## PLEOSDRAFT_1032640 – TAP42-like protein in Pleurotus ostreatus

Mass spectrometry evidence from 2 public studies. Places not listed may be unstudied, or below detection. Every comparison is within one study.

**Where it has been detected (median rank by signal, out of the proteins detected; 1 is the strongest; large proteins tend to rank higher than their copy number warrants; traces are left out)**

  cultured cells; #2200 of 3500 (2 studies, 1800 to 2500)

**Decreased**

  xylose only vs glucose only as carbon source [Pleurotus ostreatus mycelium grown in submerged culture]: 2.2x (n=2)
  30% glucose/70% xylose vs glucose only as carbon source [Pleurotus ostreatus mycelium grown in submerged culture]: 1.6x (n=2)